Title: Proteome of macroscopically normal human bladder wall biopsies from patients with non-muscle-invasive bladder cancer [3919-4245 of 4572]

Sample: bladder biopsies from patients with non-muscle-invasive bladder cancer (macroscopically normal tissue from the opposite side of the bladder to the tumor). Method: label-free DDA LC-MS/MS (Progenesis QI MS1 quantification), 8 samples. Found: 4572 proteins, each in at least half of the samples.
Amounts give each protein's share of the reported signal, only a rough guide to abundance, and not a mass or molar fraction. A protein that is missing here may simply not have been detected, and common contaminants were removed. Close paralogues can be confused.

KIAA1217 (Sickle tail protein homolog): 1.2 ppm; SPATS2L (SPATS2-like protein): 1.2 ppm; SIRPA (Tyrosine-protein phosphatase non-receptor type substrate 1): 1.2 ppm; SNTB1 (Beta-1-syntrophin): 1.2 ppm; KDM3B (Lysine-specific demethylase 3B): 1.2 ppm; RRP9 (U3 small nucleolar RNA-interacting protein 2): 1.2 ppm; DHX8 (ATP-dependent RNA helicase DHX8): 1.2 ppm; RBMXL1 (RNA binding motif protein, X-linked-like-1): 1.2 ppm; THAP4 (Peroxynitrite isomerase THAP4): 1.2 ppm; COL7A1 (Collagen alpha-1(VII) chain): 1.2 ppm; BCAR1 (Breast cancer anti-estrogen resistance protein 1): 1.2 ppm; MRPL21 (Large ribosomal subunit protein bL21m): 1.2 ppm; ATRN (Attractin): 1.2 ppm; CDC73 (Parafibromin): 1.2 ppm; ASCC2 (Activating signal cointegrator 1 complex subunit 2): 1.2 ppm; EFL1 (Elongation factor-like GTPase 1): 1.2 ppm; MLPH (Melanophilin): 1.2 ppm; CEACAM8 (Cell adhesion molecule CEACAM8): 1.2 ppm; SULT2A1 (Sulfotransferase 2A1): 1.2 ppm; MIOS (GATOR2 complex protein MIOS): 1.2 ppm; DDX47 (Probable ATP-dependent RNA helicase DDX47): 1.2 ppm; EBNA1BP2 (Probable rRNA-processing protein EBP2): 1.2 ppm; AATF (Protein AATF): 1.2 ppm; CAMK1D (Calcium/calmodulin-dependent protein kinase type 1D): 1.2 ppm; ESRP2 (Epithelial splicing regulatory protein 2): 1.2 ppm; TBC1D1 (TBC1 domain family member 1): 1.2 ppm; THOC1 (THO complex subunit 1): 1.2 ppm.
GGA3 (ADP-ribosylation factor-binding protein GGA3): 1.2 ppm; FGR (Tyrosine-protein kinase Fgr): 1.2 ppm; AKAP8 (A-kinase anchor protein 8): 1.2 ppm; TAOK3 (Serine/threonine-protein kinase TAO3): 1.2 ppm; CASQ2 (Calsequestrin-2): 1.2 ppm, found in 7 of 8; CARMIL1 (F-actin-uncapping protein LRRC16A): 1.2 ppm; ISCU (Iron-sulfur cluster assembly enzyme ISCU): 1.1 ppm; UAP1 (UDP-N-acetylhexosamine pyrophosphorylase): 1.1 ppm; MISP (Mitotic interactor and substrate of PLK1): 1.1 ppm; FAM169A (Soluble lamin-associated protein of 75 kDa): 1.1 ppm; DHRS7B (Dehydrogenase/reductase SDR family member 7B): 1.1 ppm; PDCL3 (Phosducin-like protein 3): 1.1 ppm; GRAP2 (GRB2-related adapter protein 2): 1.1 ppm; CYP4B1 (Cytochrome P450 4B1): 1.1 ppm; ZNF326 (DBIRD complex subunit ZNF326): 1.1 ppm; ZC3H7B (Zinc finger CCCH domain-containing protein 7B): 1.1 ppm; MALSU1 (Mitochondrial assembly of ribosomal large subunit protein 1): 1.1 ppm; HARS2 (Histidine--tRNA ligase, mitochondrial): 1.1 ppm; TMEM70 (Transmembrane protein 70, mitochondrial): 1.1 ppm; A2ML1 (Alpha-2-macroglobulin-like protein 1): 1.1 ppm; SLC35F6 (Solute carrier family 35 member F6): 1.1 ppm; MAP3K5 (Mitogen-activated protein kinase kinase kinase 5): 1.1 ppm; PUS1 (Pseudouridylate synthase 1 homolog): 1.1 ppm; GOSR1 (Golgi SNAP receptor complex member 1): 1.1 ppm; ZNF428 (Zinc finger protein 428): 1.1 ppm; ARHGEF10L (Rho guanine nucleotide exchange factor 10-like protein): 1.1 ppm; PPAT (Amidophosphoribosyltransferase): 1.1 ppm.
RNF40 (E3 ubiquitin-protein ligase BRE1B): 1.1 ppm; NCBP2 (Nuclear cap-binding protein subunit 2): 1.1 ppm; TMEM147 (BOS complex subunit TMEM147): 1.1 ppm; MUC5AC (Mucin-5AC): 1.1 ppm; GTF3C4 (General transcription factor 3C polypeptide 4): 1.1 ppm; FES (Tyrosine-protein kinase Fes/Fps): 1.1 ppm; SLC7A5 (Large neutral amino acids transporter small subunit 1): 1.1 ppm; EVPLL (Envoplakin-like protein): 1.1 ppm; COG6 (Conserved oligomeric Golgi complex subunit 6): 1.1 ppm; CTNNBL1 (Beta-catenin-like protein 1): 1.1 ppm; USP19 (Ubiquitin carboxyl-terminal hydrolase 19): 1.1 ppm; PSME4 (Proteasome activator complex subunit 4): 1.1 ppm; ELAC2 (Zinc phosphodiesterase ELAC protein 2): 1.1 ppm; NACC1 (Nucleus accumbens-associated protein 1): 1.1 ppm; TLR2 (Toll-like receptor 2): 1.1 ppm; CDH3 (Cadherin-3): 1.1 ppm; GALK2 (N-acetylgalactosamine kinase): 1.1 ppm; OXR1 (Oxidation resistance protein 1): 1.1 ppm; PDHX (Pyruvate dehydrogenase protein X component, mitochondrial): 1.1 ppm; DBR1 (Lariat debranching enzyme): 1.1 ppm; NAGLU (Alpha-N-acetylglucosaminidase): 1.1 ppm; DPAGT1 (UDP-N-acetylglucosamine--dolichyl-phosphate N-acetylglucosaminephosphotransferase): 1.1 ppm; DHODH (Dihydroorotate dehydrogenase (quinone), mitochondrial): 1.1 ppm; VRK1 (Serine/threonine-protein kinase VRK1): 1.1 ppm; FRMPD3 (FERM and PDZ domain-containing protein 3): 1 ppm; ITGAX (Integrin alpha-X): 1 ppm; RFC3 (Replication factor C subunit 3): 1 ppm.
ERLEC1 (Endoplasmic reticulum lectin 1): 1 ppm; PPIC (Peptidyl-prolyl cis-trans isomerase C): 1 ppm; CPTP (Ceramide-1-phosphate transfer protein): 1 ppm; MCM7 (DNA replication licensing factor MCM7): 1 ppm; PEX11B (Peroxisomal membrane protein 11B): 1 ppm; TMF1 (TATA element modulatory factor): 1 ppm; PIK3R4 (Phosphoinositide 3-kinase regulatory subunit 4): 1 ppm; CDK6 (Cyclin-dependent kinase 6): 1 ppm; RRP12 (RRP12-like protein): 1 ppm; DEF6 (Differentially expressed in FDCP 6 homolog): 1 ppm; TMEM115 (Transmembrane protein 115): 1 ppm; SLC27A1 (Long-chain fatty acid transport protein 1): 1 ppm; PCID2 (PCI domain-containing protein 2): 1 ppm; CADM1 (Cell adhesion molecule 1): 1 ppm; GCLM (Glutamate--cysteine ligase regulatory subunit): 1 ppm; AMPD3 (AMP deaminase 3): 1 ppm; ARMH3 (Armadillo-like helical domain-containing protein 3): 1 ppm; ATL2 (Atlastin-2): 1 ppm; RPRD2 (Regulation of nuclear pre-mRNA domain-containing protein 2): 1 ppm; SMARCB1 (SWI/SNF-related matrix-associated actin-dependent regulator of chromatin subfamily B member 1): 1 ppm; HSDL1 (Inactive hydroxysteroid dehydrogenase-like protein 1): 0.99 ppm; WAPL (Wings apart-like protein homolog): 0.99 ppm; VPS33B (Vacuolar protein sorting-associated protein 33B): 0.99 ppm; NARS2 (Asparaginyl-tRNA synthetase): 0.99 ppm; DNAJA4 (DnaJ homolog subfamily A member 4): 0.99 ppm; TIAL1 (Nucleolysin TIAR): 0.98 ppm; LAMC2 (Laminin subunit gamma-2): 0.98 ppm.
GMIP (GEM-interacting protein): 0.98 ppm; PARVG (Gamma-parvin): 0.98 ppm; TIMMDC1 (Complex I assembly factor TIMMDC1, mitochondrial): 0.98 ppm; VCAM1 (Vascular cell adhesion protein 1): 0.97 ppm; TRIO (Triple functional domain protein): 0.97 ppm; MPG (DNA-3-methyladenine glycosylase): 0.97 ppm; DNMT1 (DNA (cytosine-5)-methyltransferase 1): 0.97 ppm; ELOA (Elongin-A): 0.97 ppm; AKT1 (RAC-alpha serine/threonine-protein kinase): 0.97 ppm; FRY (Protein furry homolog): 0.97 ppm; CRNKL1 (Crooked neck-like protein 1): 0.97 ppm; TRAPPC5 (Trafficking protein particle complex subunit 5): 0.96 ppm; GPR89A (Golgi pH regulator A): 0.96 ppm; COG5 (Conserved oligomeric Golgi complex subunit 5): 0.96 ppm; SPATA20 (Spermatogenesis-associated protein 20): 0.96 ppm; GATAD2A (Transcriptional repressor p66-alpha): 0.96 ppm; GTF3C5 (General transcription factor 3C polypeptide 5): 0.96 ppm; THSD4 (Thrombospondin type-1 domain-containing protein 4): 0.95 ppm, found in 7 of 8; EXOSC7 (Exosome complex component RRP42): 0.95 ppm; HEATR1 (HEAT repeat-containing protein 1): 0.95 ppm; AAAS (Aladin): 0.94 ppm; RFC2 (Replication factor C subunit 2): 0.94 ppm; VAV1 (Proto-oncogene vav): 0.93 ppm; ANTXR1 (Anthrax toxin receptor 1): 0.93 ppm; PPP2R1B (Serine/threonine-protein phosphatase 2A 65 kDa regulatory subunit A beta isoform): 0.93 ppm; PHLDB1 (Pleckstrin homology-like domain family B member 1): 0.93 ppm; GTF2B (Transcription initiation factor IIB): 0.93 ppm.
HSPA13 (Heat shock 70 kDa protein 13): 0.93 ppm, found in 7 of 8; AGO2 (Protein argonaute-2): 0.93 ppm; HSPA4L (Heat shock 70 kDa protein 4L): 0.93 ppm; IDI1/HPS3/IDI2 (Isopentenyl-diphosphate Delta-isomerase 1): 0.92 ppm; PHACTR4 (Phosphatase and actin regulator 4): 0.92 ppm; CLUH (Clustered mitochondria protein homolog): 0.92 ppm; CNOT10 (CCR4-NOT transcription complex subunit 10): 0.91 ppm; YTHDF2 (YTH domain-containing family protein 2): 0.91 ppm; DUOX1 (Dual oxidase 1): 0.91 ppm; APOBEC3A (DNA dC->dU-editing enzyme APOBEC-3A): 0.91 ppm; MSMO1 (Methylsterol monooxygenase 1): 0.9 ppm, found in 7 of 8; RTN1 (Reticulon-1): 0.9 ppm; TBRG4 (FAST kinase domain-containing protein 4): 0.9 ppm; SMARCA4 (SWI/SNF-related matrix-associated actin-dependent regulator of chromatin subfamily A member 4): 0.89 ppm; ZNF687 (Zinc finger protein 687): 0.89 ppm; SYTL1 (Synaptotagmin-like protein 1): 0.89 ppm; CYP3A5 (Cytochrome P450 3A5): 0.88 ppm; ICAM3 (Intercellular adhesion molecule 3): 0.88 ppm; IGF2BP2 (Insulin-like growth factor 2 mRNA-binding protein 2): 0.88 ppm; PRKAB2 (5'-AMP-activated protein kinase subunit beta-2): 0.88 ppm; MXRA5 (Matrix-remodeling-associated protein 5): 0.88 ppm, found in 7 of 8; FAM98C (Protein FAM98C): 0.87 ppm; PAIP2 (Polyadenylate-binding protein-interacting protein 2): 0.87 ppm; MOCS3 (Adenylyltransferase and sulfurtransferase MOCS3): 0.87 ppm; ANXA9 (Annexin A9): 0.87 ppm; MARK2 (Serine/threonine-protein kinase MARK2): 0.87 ppm; ARMCX3 (Armadillo repeat-containing X-linked protein 3): 0.87 ppm.
AMACR (Alpha-methylacyl-CoA racemase): 0.87 ppm; ARHGAP9 (Rho GTPase-activating protein 9): 0.87 ppm; DPP9/DPP8 (Dipeptidyl peptidase 9): 0.86 ppm; PTPRJ (Receptor-type tyrosine-protein phosphatase eta): 0.86 ppm; AKAP13 (A-kinase anchor protein 13): 0.86 ppm; MST1R (Macrophage-stimulating protein receptor): 0.86 ppm; ADA2 (Adenosine deaminase 2): 0.85 ppm, found in 7 of 8; OS9 (Protein OS-9): 0.85 ppm; PLAUR (Urokinase plasminogen activator surface receptor): 0.85 ppm; GTF2F1 (General transcription factor IIF subunit 1): 0.85 ppm, found in 7 of 8; ATG9A (Autophagy-related protein 9A): 0.85 ppm; MTPAP (Poly(A) RNA polymerase, mitochondrial): 0.85 ppm; OSBPL2 (Oxysterol-binding protein-related protein 2): 0.85 ppm; RINT1 (RAD50-interacting protein 1): 0.85 ppm; L1RE1 (LINE-1 retrotransposable element ORF1 protein): 0.84 ppm; CPSF1 (Cleavage and polyadenylation specificity factor subunit 1): 0.84 ppm; MRPS9 (Small ribosomal subunit protein uS9m): 0.84 ppm; RARRES1 (Retinoic acid receptor responder protein 1): 0.83 ppm; ARIH2 (E3 ubiquitin-protein ligase ARIH2): 0.83 ppm; CXorf38 (Uncharacterized protein CXorf38): 0.83 ppm; ARMC6 (Armadillo repeat-containing protein 6): 0.82 ppm; GAN (Gigaxonin): 0.82 ppm; MAP2K6 (Dual specificity mitogen-activated protein kinase kinase 6): 0.82 ppm; TIMM8B (Mitochondrial import inner membrane translocase subunit Tim8 B): 0.81 ppm; LIG3 (DNA ligase 3): 0.81 ppm; WDR75 (WD repeat-containing protein 75): 0.81 ppm; PTX3 (Pentraxin-related protein PTX3): 0.81 ppm.
ITLN1 (Intelectin-1): 0.81 ppm; ME3 (NADP-dependent malic enzyme, mitochondrial): 0.8 ppm; DNAJB2 (DnaJ homolog subfamily B member 2): 0.8 ppm; CA4 (Carbonic anhydrase 4): 0.8 ppm; ZNF622 (Cytoplasmic 60S subunit biogenesis factor ZNF622): 0.79 ppm; ELOVL5 (Very long chain fatty acid elongase 5): 0.79 ppm; SEPTIN5/SEPTIN4 (Septin-5): 0.79 ppm; LPGAT1 (Acyl-CoA:lysophosphatidylglycerol acyltransferase 1): 0.79 ppm; MRPL19 (Large ribosomal subunit protein bL19m): 0.78 ppm; EPS8L1 (Epidermal growth factor receptor kinase substrate 8-like protein 1): 0.78 ppm; PGAM5 (Serine/threonine-protein phosphatase PGAM5, mitochondrial): 0.78 ppm; FHIP2A/FHIP2B (FHF complex subunit HOOK interacting protein 2A): 0.78 ppm; POLR2K (DNA-directed RNA polymerases I, II, and III subunit RPABC4): 0.78 ppm; MDK (Midkine): 0.78 ppm; NUP188/MCOLN3 (Nucleoporin NUP188): 0.78 ppm; IFIT5 (Interferon-induced protein with tetratricopeptide repeats 5): 0.78 ppm; MRPL38 (Large ribosomal subunit protein mL38): 0.77 ppm; ABCF3 (ATP-binding cassette sub-family F member 3): 0.77 ppm; MRPL14 (Large ribosomal subunit protein uL14m): 0.77 ppm; MRPL48 (Large ribosomal subunit protein mL48): 0.77 ppm, found in 7 of 8; RTF1 (RNA polymerase-associated protein RTF1 homolog): 0.76 ppm; EIF2D (Eukaryotic translation initiation factor 2D): 0.76 ppm; FLYWCH2 (FLYWCH family member 2): 0.76 ppm; FYTTD1 (UAP56-interacting factor): 0.76 ppm; ATP2C1 (Calcium-transporting ATPase type 2C member 1): 0.75 ppm; USP24 (Ubiquitin carboxyl-terminal hydrolase 24): 0.75 ppm; GOLM2 (Protein GOLM2): 0.75 ppm.
SAMD9 (Sterile alpha motif domain-containing protein 9): 0.75 ppm; CLPTM1 (Putative lipid scramblase CLPTM1): 0.74 ppm; GET4 (Golgi to ER traffic protein 4 homolog): 0.74 ppm; RRP1 (Ribosomal RNA processing protein 1 homolog A): 0.74 ppm; CUX1 (Homeobox protein cut-like 1): 0.74 ppm; LARS2 (Leucine--tRNA ligase, mitochondrial): 0.73 ppm; GBP5 (Guanylate-binding protein 5): 0.73 ppm; PTK2B (Protein-tyrosine kinase 2-beta): 0.73 ppm; DNTTIP2 (Deoxynucleotidyltransferase terminal-interacting protein 2): 0.73 ppm; PHKB (Phosphorylase b kinase regulatory subunit beta): 0.73 ppm; CMC1 (COX assembly mitochondrial protein homolog): 0.72 ppm; DTNBP1 (Dysbindin): 0.72 ppm; ENTPD3 (Ectonucleoside triphosphate diphosphohydrolase 3): 0.72 ppm; MOV10 (Helicase MOV-10): 0.72 ppm; NTMT1 (N-terminal Xaa-Pro-Lys N-methyltransferase 1): 0.71 ppm; ARHGAP25 (Rho GTPase-activating protein 25): 0.71 ppm; ADNP (Activity-dependent neuroprotector homeobox protein): 0.71 ppm; GPLD1 (Phosphatidylinositol-glycan-specific phospholipase D): 0.71 ppm; TDRKH (Tudor and KH domain-containing protein): 0.71 ppm; MRPL22 (Large ribosomal subunit protein uL22m): 0.7 ppm; POGLUT1 (Protein O-glucosyltransferase 1): 0.7 ppm; GJB2 (Gap junction beta-2 protein): 0.7 ppm; H2AC18 (Histone H2A type 2-A): 0.7 ppm; ILKAP (Integrin-linked kinase-associated serine/threonine phosphatase 2C): 0.7 ppm; OTULIN (Ubiquitin thioesterase otulin): 0.69 ppm; HID1 (Protein HID1): 0.69 ppm; EPHA2 (Ephrin type-A receptor 2): 0.69 ppm.
RENBP (N-acylglucosamine 2-epimerase): 0.69 ppm; HOOK2 (Protein Hook homolog 2): 0.69 ppm; SETD3 (Actin-histidine N-methyltransferase): 0.68 ppm; BRAF (Serine/threonine-protein kinase B-raf): 0.68 ppm; RPS6KA5 (Ribosomal protein S6 kinase alpha-5): 0.68 ppm; ITGA2B (Integrin alpha-IIb): 0.67 ppm; PWP1 (Periodic tryptophan protein 1 homolog): 0.67 ppm; PAPSS2 (Bifunctional 3'-phosphoadenosine 5'-phosphosulfate synthase 2): 0.67 ppm; CHIT1 (Chitotriosidase-1): 0.66 ppm; SPTLC2 (Serine palmitoyltransferase 2): 0.66 ppm; CST1 (Cystatin-SN): 0.66 ppm; TCAF2 (TRPM8 channel-associated factor 2): 0.66 ppm; DNAAF5 (Dynein axonemal assembly factor 5): 0.66 ppm; PHF14 (PHD finger protein 14): 0.66 ppm; TUSC3 (Dolichyl-diphosphooligosaccharide--protein glycosyltransferase subunit TUSC3): 0.65 ppm; KLF5 (Krueppel-like factor 5): 0.65 ppm; TMEM41B (Transmembrane protein 41B): 0.65 ppm; DIP2B (Disco-interacting protein 2 homolog B): 0.65 ppm; ELP2 (Elongator complex protein 2): 0.65 ppm; DDX24 (ATP-dependent RNA helicase DDX24): 0.65 ppm; PGGT1B (Geranylgeranyl transferase type-1 subunit beta): 0.64 ppm; MRTO4 (mRNA turnover protein 4 homolog): 0.64 ppm; NOL6 (Nucleolar protein 6): 0.64 ppm; MRPL47 (Large ribosomal subunit protein uL29m): 0.64 ppm; APAF1 (Apoptotic protease-activating factor 1): 0.64 ppm; NECTIN4 (Nectin-4): 0.64 ppm; SFXN2 (Sideroflexin-2): 0.64 ppm.
XRCC1 (DNA repair protein XRCC1): 0.63 ppm; TBC1D23 (TBC1 domain family member 23): 0.63 ppm; TRAPPC6B (Trafficking protein particle complex subunit 6B): 0.63 ppm; CCDC127 (Coiled-coil domain-containing protein 127): 0.63 ppm; MRPS16 (Small ribosomal subunit protein bS16m): 0.63 ppm; ODR4 (Protein odr-4 homolog): 0.62 ppm; PTPN9 (Tyrosine-protein phosphatase non-receptor type 9): 0.62 ppm; MRPL39 (Large ribosomal subunit protein mL39): 0.62 ppm; DNAJC16 (DnaJ homolog subfamily C member 16): 0.61 ppm; CORO2A (Coronin-2A): 0.61 ppm; LRRC25 (Leucine-rich repeat-containing protein 25): 0.59 ppm, found in 5 of 8; LDHD (Probable D-lactate dehydrogenase, mitochondrial): 0.59 ppm, found in 7 of 8; SDSL (Serine dehydratase-like): 0.58 ppm; OGT (UDP-N-acetylglucosamine--peptide N-acetylglucosaminyltransferase 110 kDa subunit): 0.58 ppm; PLOD2 (Procollagen-lysine,2-oxoglutarate 5-dioxygenase 2): 0.58 ppm; CASP10 (Caspase-10): 0.58 ppm, found in 5 of 8; XAB2 (Pre-mRNA-splicing factor SYF1): 0.58 ppm; RBM42 (RNA-binding protein 42): 0.58 ppm; TMLHE/LRRCC1 (Trimethyllysine dioxygenase, mitochondrial): 0.57 ppm; CCDC25 (Coiled-coil domain-containing protein 25): 0.57 ppm; NOC4L (Nucleolar complex protein 4 homolog): 0.57 ppm; GOPC (Golgi-associated PDZ and coiled-coil motif-containing protein): 0.57 ppm; MAP3K6 (Mitogen-activated protein kinase kinase kinase 6): 0.57 ppm; B3GAT3 (Galactosylgalactosylxylosylprotein 3-beta-glucuronosyltransferase 3): 0.57 ppm, found in 7 of 8; PLPP2 (Phospholipid phosphatase 2): 0.56 ppm; TBC1D9B (TBC1 domain family member 9B): 0.56 ppm; TOM1L1 (TOM1-like protein 1): 0.56 ppm, found in 7 of 8.
LUC7L (Putative RNA-binding protein Luc7-like 1): 0.56 ppm; HIP1R (Huntingtin-interacting protein 1-related protein): 0.56 ppm; MON2 (Protein MON2 homolog): 0.55 ppm; RCOR1 (REST corepressor 1): 0.55 ppm; MAPKAPK2 (MAP kinase-activated protein kinase 2): 0.55 ppm; NELFE (Negative elongation factor E): 0.55 ppm, found in 7 of 8; MAN1B1 (Endoplasmic reticulum mannosyl-oligosaccharide 1,2-alpha-mannosidase): 0.55 ppm; GCHFR (GTP cyclohydrolase 1 feedback regulatory protein): 0.55 ppm; MRPL16 (Large ribosomal subunit protein uL16m): 0.55 ppm; LARP4 (La-related protein 4): 0.55 ppm, found in 6 of 8; LRATD2 (Protein LRATD2): 0.54 ppm; SLC38A10 (Solute carrier family 38 member 10): 0.54 ppm, found in 7 of 8; PTGR2 (Prostaglandin reductase 2): 0.54 ppm; CD207 (C-type lectin domain family 4 member K): 0.53 ppm; PROC (Vitamin K-dependent protein C): 0.53 ppm; HLA-DQA1 (HLA class II histocompatibility antigen, DQ alpha 1 chain): 0.53 ppm; TMEM51 (Transmembrane protein 51): 0.53 ppm; LRCH4 (Leucine-rich repeat and calponin homology domain-containing protein 4): 0.53 ppm; UPF2 (Regulator of nonsense transcripts 2): 0.53 ppm; RPRD1A/OR4K3 (Regulation of nuclear pre-mRNA domain-containing protein 1A): 0.52 ppm; CCDC93 (Coiled-coil domain-containing protein 93): 0.52 ppm; ENPP1 (Ectonucleotide pyrophosphatase/phosphodiesterase family member 1): 0.52 ppm; SLC1A4 (Neutral amino acid transporter A): 0.51 ppm; SIPA1L3 (Signal-induced proliferation-associated 1-like protein 3): 0.51 ppm; THNSL1 (Threonine synthase-like 1): 0.51 ppm; MAK16 (Protein MAK16 homolog): 0.51 ppm; SHROOM1 (Protein Shroom1): 0.5 ppm, found in 7 of 8.
CCNK (Cyclin-K): 0.5 ppm, found in 6 of 8; RPAP3 (RNA polymerase II-associated protein 3): 0.5 ppm; MRPL11 (Large ribosomal subunit protein uL11m): 0.5 ppm.